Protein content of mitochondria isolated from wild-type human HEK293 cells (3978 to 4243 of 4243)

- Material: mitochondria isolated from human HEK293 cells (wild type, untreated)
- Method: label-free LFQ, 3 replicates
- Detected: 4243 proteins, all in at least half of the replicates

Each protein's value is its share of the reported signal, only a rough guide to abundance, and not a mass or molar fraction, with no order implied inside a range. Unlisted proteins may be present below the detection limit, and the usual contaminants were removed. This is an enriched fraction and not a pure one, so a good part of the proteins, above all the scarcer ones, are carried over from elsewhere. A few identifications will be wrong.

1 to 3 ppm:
Arf-GAP with coiled-coil, ANK repeat and PH domain-containing protein 2 (ACAP2) [Q15057]; Cytoplasmic aconitate hydratase (ACO1) [P21399]; ATPase family gene 2 protein homolog A (AFG2A) [Q8NB90]; ATPase family gene 2 protein homolog B (AFG2B) [Q9BVQ7]; Protein ELYS (AHCTF1) [Q8WYP5]; UDP-N-acetylglucosamine transferase subunit ALG13 (ALG13) [Q9NP73]; Alpha-methylacyl-CoA racemase (AMACR) [Q9UHK6]; DNA dC->dU-editing enzyme APOBEC-3C (APOBEC3C) [Q9NRW3]; ADP-ribosylation factor GTPase-activating protein 1 (ARFGAP1) [Q8N6T3]; ADP-ribosylation factor GTPase-activating protein 2 (ARFGAP2) [Q8N6H7]; ADP-ribosylation factor-related protein 1 (ARFRP1) [Q13795]; Rho GTPase-activating protein 39 (ARHGAP39) [Q9C0H5]; Damage-control phosphatase ARMT1 (ARMT1) [Q9H993]; Ankyrin repeat and SOCS box protein 6 (ASB6) [Q9NWX5]; Set1/Ash2 histone methyltransferase complex subunit ASH2 (ASH2L) [Q9UBL3]; Cyclic AMP-dependent transcription factor ATF-6 beta (ATF6B) [Q99941]; Probable phospholipid-transporting ATPase IIA (ATP9A) [O75110]; Breakpoint cluster region protein (BCR) [P11274]; RecQ-like DNA helicase BLM (BLM) [P54132]; Protein C10 (C12orf57) [Q99622].
Protein Njmu-R1 (C17orf75) [Q9HAS0]; Protein C1orf43 (C1orf43) [Q9BWL3]; Uncharacterized protein C6orf136 (C6orf136) [Q5SQH8]; Bombesin receptor-activated protein C6orf89 (C6orf89) [Q6UWU4]; Carbonic anhydrase 5B, mitochondrial (CA5B) [Q9Y2D0]; Guided entry of tail-anchored proteins factor CAMLG (CAMLG) [P49069]; Calpain-7 (CAPN7) [Q9Y6W3]; Caspase-3 (CASP3) [P42574]; Chromobox protein homolog 1 (CBX1) [P83916]; Centrosomal protein CCDC61 (CCDC61) [Q9Y6R9]; Cerebral cavernous malformations 2 protein (CCM2) [Q9BSQ5]; CD99 antigen (CD99) [P14209]; Cell division cycle protein 27 homolog (CDC27) [P30260]; Cadherin-1 (CDH1) [P12830]; Cyclin-dependent kinase 9 (CDK9) [P50750]; Chromosome alignment-maintaining phosphoprotein 1 (CHAMP1) [Q96JM3]; Chromodomain-helicase-DNA-binding protein 1 (CHD1) [O14646]; Chondroitin sulfate synthase 1 (CHSY1) [Q86X52]; Probable cytosolic iron-sulfur protein assembly protein CIAO1 (CIAO1) [O76071]; CCR4-NOT transcription complex subunit 7 (CNOT7) [Q9UIV1].
Conserved oligomeric Golgi complex subunit 2 (COG2) [Q14746]; COP9 signalosome complex subunit 7a (COPS7A) [Q9UBW8]; Cytokine receptor-like factor 3 (CRLF3) [Q8IUI8]; Peroxisomal carnitine O-octanoyltransferase (CROT) [Q9UKG9]; Chondroitin sulfate N-acetylgalactosaminyltransferase 2 (CSGALNACT2) [Q8N6G5]; Casein kinase I isoform delta (CSNK1D) [P48730]; Casein kinase I isoform gamma-2 (CSNK1G2) [P78368]; Cysteine and glycine-rich protein 1 (CSRP1) [P21291]; CTD nuclear envelope phosphatase 1 (CTDNEP1) [O95476]; Copper homeostasis protein cutC homolog (CUTC) [Q9NTM9]; Diacylglycerol lipase-beta (DAGLB) [Q8NCG7]; DDB1- and CUL4-associated factor 13 (DCAF13) [Q9NV06]; Protein DDI1 homolog 2 (DDI2) [Q5TDH0]; Probable ATP-dependent RNA helicase DDX10 (DDX10) [Q13206]; Protein DENND6A (DENND6A) [Q8IWF6]; Pre-mRNA-splicing factor ATP-dependent RNA helicase DHX16 (DHX16) [O60231]; Divergent protein kinase domain 1B (DIPK1B) [Q5VUD6]; Disks large homolog 5 (DLG5) [Q8TDM6]; Disks large-associated protein 5 (DLGAP5) [Q15398]; Protein Dr1 (DR1) [Q01658].
Dr1-associated corepressor (DRAP1) [Q14919]; Polycomb protein EED (EED) [O75530]; EH domain-containing protein 3 (EHD3) [Q9NZN3]; Histone-lysine N-methyltransferase EHMT2 (EHMT2) [Q96KQ7]; ELAV-like protein 2 (ELAVL2/ELAVL4) [Q12926]; Echinoderm microtubule-associated protein-like 4 (EML4) [Q9HC35]; Exosome complex component RRP45 (EXOSC9) [Q06265]; FAS-associated factor 1 (FAF1) [Q9UNN5]; Protein FAM177A1 (FAM177A1) [Q8N128]; Protein FAM3A (FAM3A) [P98173]; IgG receptor FcRn large subunit p51 (FCGRT) [P55899]; FK506-binding protein 15 (FKBP15) [Q5T1M5]; Formin-binding protein 1 (FNBP1) [Q96RU3]; GDP-fucose protein O-fucosyltransferase 4 (FUT11) [Q495W5]; Polypeptide N-acetylgalactosaminyltransferase 14 (GALNT14) [Q96FL9]; Polypeptide N-acetylgalactosaminyltransferase 4 (GALNT4) [Q8N4A0]; Transcriptional repressor p66-alpha (GATAD2A) [Q86YP4]; Golgi to ER traffic protein 4 homolog (GET4) [Q7L5D6]; ARF GTPase-activating protein GIT2 (GIT2) [Q14161]; Gap junction gamma-1 protein (GJC1) [P36383].
Glutaminase liver isoform, mitochondrial (GLS2) [Q9UI32]; G patch domain-containing protein 4 (GPATCH4) [Q5T3I0]; Protein GPR108 (GPR108) [Q9NPR9]; GTP-binding protein 2 (GTPBP2) [Q9BX10]; E3 ubiquitin-protein ligase HECTD1 (HECTD1) [Q9ULT8]; HLA class II histocompatibility antigen, DP alpha 1 chain (HLA-DPA1) [P20036]; Helicase-like transcription factor (HLTF) [Q14527]; Histone PARylation factor 1 (HPF1) [Q9NWY4]; Heat shock protein beta-1 (HSPB1) [P04792]; Immediate early response 3-interacting protein 1 (IER3IP1) [Q9Y5U9]; Immunoglobulin-binding protein 1 (IGBP1) [P78318]; Insulin-like growth factor-binding protein 2 (IGFBP2) [P18065]; Integrin-linked kinase-associated serine/threonine phosphatase 2C (ILKAP) [Q9H0C8]; Integrator complex subunit 14 (INTS14) [Q96SY0]; Integrator complex subunit 4 (INTS4) [Q96HW7]; Junctional cadherin 5-associated protein (JCAD) [Q9P266]; Josephin-1 (JOSD1) [Q15040]; Kinesin-like protein KIF21A (KIF21A) [Q7Z4S6]; Leucine-rich repeat-containing G-protein coupled receptor 5 (LGR5) [O75473]; Leucine-rich repeats and immunoglobulin-like domains protein 1 (LRIG1) [Q96JA1].
Cell growth-regulating nucleolar protein (LYAR) [Q9NX58]; Leucine-zipper-like transcriptional regulator 1 (LZTR1) [Q8N653]; Melanoma-associated antigen D2 (MAGED2) [Q9UNF1]; Protein MAK16 homolog (MAK16) [Q9BXY0]; Dual specificity mitogen-activated protein kinase kinase 3 (MAP2K3) [P46734]; Microtubule-associated protein RP/EB family member 3 (MAPRE3) [Q9UPY8]; Midkine (MDK) [P21741]; Methyl-CpG-binding protein 2 (MECP2) [P51608]; Mediator of RNA polymerase II transcription subunit 29 (MED29) [Q9NX70]; Protein MEMO1 (MEMO1) [Q9Y316]; Tyrosine-protein kinase Mer (MERTK) [Q12866]; Protein-L-histidine N-pros-methyltransferase (METTL9) [Q9H1A3]; Target of rapamycin complex subunit LST8 (MLST8) [Q9BVC4]; Mortality factor 4-like protein 2 (MORF4L2) [Q15014]; U3 small nucleolar ribonucleoprotein protein MPP10 (MPHOSPH10) [O00566]; RNA-binding protein Musashi homolog 1 (MSI1) [O43347]; Metastasis-associated protein MTA3 (MTA3) [Q9BTC8]; Methionine synthase (MTR) [Q99707]; Multivesicular body subunit 12B (MVB12B) [Q9H7P6]; Next to BRCA1 gene 1 protein (NBR1) [Q14596].
Nuclear cap-binding protein subunit 2 (NCBP2) [P52298]; NCK-interacting protein with SH3 domain (NCKIPSD) [Q9NZQ3]; Kinetochore protein NDC80 homolog (NDC80) [O14777]; Nuclear transcription factor Y subunit gamma (NFYC) [Q13952]; Magnesium transporter NIPA1 (NIPA1) [Q7RTP0]; NF-kappa-B-repressing factor (NKRF) [O15226]; U3 small nucleolar RNA-associated protein NOL7 (NOL7) [Q9UMY1]; tRNA (cytosine(34)-C(5))-methyltransferase, mitochondrial (NSUN3) [Q9H649]; 28S rRNA (cytosine-C(5))-methyltransferase (NSUN5) [Q96P11]; Cytosolic purine 5'-nucleotidase (NT5C2) [P49902]; Endonuclease III-like protein 1 (NTHL1) [P78549]; N-terminal Xaa-Pro-Lys N-methyltransferase 1 (NTMT1) [Q9BV86]; NudC domain-containing protein 2 (NUDCD2) [Q8WVJ2]; U8 snoRNA-decapping enzyme (NUDT16) [Q96DE0]; Nucleoside diphosphate-linked moiety X motif 6 (NUDT6) [P53370]; Protein O-GlcNAcase (OGA) [O60502]; 2-oxoglutarate and iron-dependent oxygenase domain-containing protein 3 (OGFOD3) [Q6PK18]; Inactive ubiquitin thioesterase OTULINL (OTULINL) [Q9NUU6]; Transmembrane prolyl 4-hydroxylase (P4HTM) [Q9NXG6]; Peptidyl-glycine alpha-amidating monooxygenase (PAM) [P19021].
Programmed cell death protein 4 (PDCD4) [Q53EL6]; Phosducin-like protein 3 (PDCL3) [Q9H2J4]; High affinity cAMP-specific and IBMX-insensitive 3',5'-cyclic phosphodiesterase 8A (PDE8A) [O60658]; Pyridoxal kinase (PDXK) [O00764]; Astrocytic phosphoprotein PEA-15 (PEA15) [Q15121]; Peroxisome biogenesis factor 10 (PEX10) [O60683]; Peroxisomal targeting signal 1 receptor (PEX5) [P50542]; Glycerol-3-phosphate phosphatase (PGP) [A6NDG6]; Phosphatase and actin regulator 4 (PHACTR4) [Q8IZ21]; Polyhomeotic-like protein 2 (PHC2) [Q8IXK0]; PHD finger protein 14 (PHF14) [O94880]; Pleckstrin homology-like domain family A member 2 (PHLDA2) [Q53GA4]; Phosphatidylinositol N-acetylglucosaminyltransferase subunit Q (PIGQ) [Q9BRB3]; DNA polymerase delta subunit 2 (POLD2) [P49005]; DNA-directed RNA polymerase I subunit RPA1 (POLR1A) [O95602]; DNA-directed RNA polymerase I subunit RPA34 (POLR1G) [O15446]; DNA-directed RNA polymerase II subunit RPB3 (POLR2C) [P19387]; DNA-directed RNA polymerase III subunit RPC7 (POLR3G) [O15318]; POU domain, class 2, transcription factor 1 (POU2F1/POU2F3/POU2F2) [P14859]; Periphilin-1 (PPHLN1) [Q8NEY8].
Serine/threonine-protein phosphatase 2A 65 kDa regulatory subunit A beta isoform (PPP2R1B) [P30154]; Protein kinase C theta type (PRKCQ) [Q04759]; Phosphoribosyl pyrophosphate synthase-associated protein 1 (PRPSAP1) [Q14558]; Proline-serine-threonine phosphatase-interacting protein 2 (PSTPIP2) [Q9H939]; Tyrosine-protein phosphatase non-receptor type 14 (PTPN14) [Q15678]; Pumilio homolog 3 (PUM3) [Q15397]; Ras GTPase-activating protein 3 (RASA3) [Q14644]; Retinoblastoma-binding protein 5 (RBBP5) [Q15291]; RNA-binding protein 10 (RBM10) [P98175]; RNA-binding protein 12B (RBM12B) [Q8IXT5]; RNA-binding protein 27 (RBM27) [Q9P2N5]; Recombining binding protein suppressor of hairless (RBPJ) [Q06330]; REST corepressor 1 (RCOR1) [Q9UKL0]; RANBP2-like and GRIP domain-containing protein 8 (RGPD8/RGPD5) [O14715]; Serine/threonine-protein kinase RIO2 (RIOK2) [Q9BVS4]; RING finger protein 11 (RNF11) [Q9Y3C5]; Inactive tyrosine-protein kinase transmembrane receptor ROR1 (ROR1) [Q01973]; RNA polymerase II-associated protein 3 (RPAP3) [Q9H6T3]; Ribosome production factor 1 (RPF1) [Q9H9Y2]; Ribonuclease P protein subunit p25-like protein (RPP25L) [Q8N5L8].
Ribosomal protein S6 kinase alpha-1 (RPS6KA1) [Q15418]; Histone deacetylase complex subunit SAP30 (SAP30) [O75446]; Store-operated calcium entry-associated regulatory factor (SARAF) [Q96BY9]; Splicing factor, arginine/serine-rich 19 (SCAF1) [Q9H7N4]; Sterol regulatory element-binding protein cleavage-activating protein (SCAP) [Q12770]; Syndecan-1 (SDC1) [P18827]; Selenoprotein K (SELENOK) [Q9Y6D0]; Sentrin-specific protease 2 (SENP2) [Q9HC62]; Septin-10 (SEPTIN10) [Q9P0V9]; Suppressor of IKBKE 1 (SIKE1) [Q9BRV8]; Solute carrier family 12 member 6 (SLC12A6) [Q9UHW9]; Mitochondrial adenyl nucleotide antiporter SLC25A23 (SLC25A23) [Q9BV35]; Mitochondrial nicotinamide adenine dinucleotide transporter SLC25A51 (SLC25A51) [Q9H1U9]; Sulfate transporter (SLC26A2) [P50443]; Proton myo-inositol cotransporter (SLC2A13) [Q96QE2]; Solute carrier family 2, facilitated glucose transporter member 8 (SLC2A8) [Q9NY64]; Acetyl-coenzyme A transporter 1 (SLC33A1) [O00400]; Sodium/myo-inositol cotransporter (SLC5A3) [P53794]; Sodium- and chloride-dependent glycine transporter 1 (SLC6A9) [P48067]; SWI/SNF-related matrix-associated actin-dependent regulator of chromatin subfamily A member 2 (SMARCA2) [P51531].
Sphingomyelin phosphodiesterase 2 (SMPD2) [O60906]; Sorting nexin-14 (SNX14) [Q9Y5W7]; Sorting nexin-17 (SNX17) [Q15036]; Sorting nexin-19 (SNX19) [Q92543]; Sortilin-related receptor (SORL1) [Q92673]; Spermatogenesis-associated protein 20 (SPATA20) [Q8TB22]; Sphingosine kinase 2 (SPHK2) [Q9NRA0]; StAR-related lipid transfer protein 3 (STARD3) [Q14849]; Starch-binding domain-containing protein 1 (STBD1) [O95210]; Syntabulin (SYBU) [Q9NX95]; Serine/threonine-protein kinase TBK1 (TBK1) [Q9UHD2]; Tectonic-3 (TCTN3) [Q6NUS6]; Telomere length regulation protein TEL2 homolog (TELO2) [Q9Y4R8]; Transmembrane protein 135 (TMEM135) [Q86UB9]; Transmembrane protein 168 (TMEM168) [Q9H0V1]; 182 kDa tankyrase-1-binding protein (TNKS1BP1) [Q9C0C2]; TNF receptor-associated factor 4 (TRAF4) [Q9BUZ4]; E3 ubiquitin-protein ligase TRAF7 (TRAF7) [Q6Q0C0]; Trafficking protein particle complex subunit 1 (TRAPPC1) [Q9Y5R8]; Trafficking protein particle complex subunit 5 (TRAPPC5) [Q8IUR0].
E3 ubiquitin-protein ligase TRIM65 (TRIM65) [Q6PJ69]; Translin-associated protein X (TSNAX) [Q99598]; Tetraspanin-14 (TSPAN14) [Q8NG11]; Tetraspanin-33 (TSPAN33) [Q86UF1]; Ubiquitin-conjugating enzyme E2 A (UBE2A/UBE2B) [P49459]; UL16-binding protein 2 (ULBP2) [Q9BZM5]; General vesicular transport factor p115 (USO1) [O60763]; Ubiquitin carboxyl-terminal hydrolase 39 (USP39) [Q53GS9]; Small subunit processome component 20 homolog (UTP20) [O75691]; UDP-glucuronic acid decarboxylase 1 (UXS1) [Q8NBZ7]; Vacuolar protein sorting-associated protein 26C (VPS26C) [O14972]; Vacuolar protein sorting-associated protein 37B (VPS37B) [Q9H9H4]; Syndetin (VPS50) [Q96JG6]; pre-mRNA 3' end processing protein WDR33 (WDR33) [Q9C0J8]; WD repeat-containing protein 76 (WDR76) [Q9H967]; Protein Wiz (WIZ) [O95785]; 5'-3' exoribonuclease 1 (XRN1) [Q8IZH2]; YLP motif-containing protein 1 (YLPM1) [P49750]; YTH domain-containing protein 1 (YTHDC1) [Q96MU7]; Zinc finger and BTB domain-containing protein 7A (ZBTB7A) [O95365].
Zinc finger CCCH domain-containing protein 11A (ZC3H11A) [O75152]; Zinc finger CCCH domain-containing protein 14 (ZC3H14) [Q6PJT7]; Palmitoyltransferase ZDHHC17 (ZDHHC17) [Q8IUH5]; Palmitoyltransferase ZDHHC20 (ZDHHC20) [Q5W0Z9]; Palmitoyltransferase ZDHHC3 (ZDHHC3) [Q9NYG2]; Zinc finger protein OZF (ZNF146) [Q15072]; Zinc finger protein 280C (ZNF280C) [Q8ND82].

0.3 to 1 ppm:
Rho GTPase-activating protein 35 (ARHGAP35) [Q9NRY4]; UPF0461 protein C5orf24 (C5orf24) [Q7Z6I8]; Carboxylesterase 3 (CES3) [Q6UWW8]; Protein cordon-bleu (COBL) [O75128]; Probable ATP-dependent RNA helicase DDX49 (DDX49) [Q9Y6V7]; Deoxyhypusine hydroxylase (DOHH) [Q9BU89]; Protein ECT2 (ECT2) [Q9H8V3]; EF-hand domain-containing protein D2 (EFHD2) [Q96C19]; General transcription and DNA repair factor IIH helicase subunit XPD (ERCC2) [P18074]; Vascular endothelial growth factor receptor 1 (FLT1) [P17948]; Neuronal membrane glycoprotein M6-a (GPM6A) [P51674].
Inositol 1,4,5-trisphosphate receptor-interacting protein (ITPRIP) [Q8IWB1]; Mitogen-activated protein kinase kinase kinase 7 (MAP3K7) [O43318]; Mediator of RNA polymerase II transcription subunit 1 (MED1) [Q15648]; Pleckstrin homology domain-containing family A member 6 (PLEKHA6) [Q9Y2H5]; Protein spire homolog 1 (SPIRE1) [Q08AE8]; Trans-Golgi network integral membrane protein 2 (TGOLN2) [O43493].

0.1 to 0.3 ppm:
Tumor necrosis factor receptor superfamily member 21 (TNFRSF21) [O75509].

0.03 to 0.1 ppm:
CXXC-type zinc finger protein 1 (CXXC1) [Q9P0U4].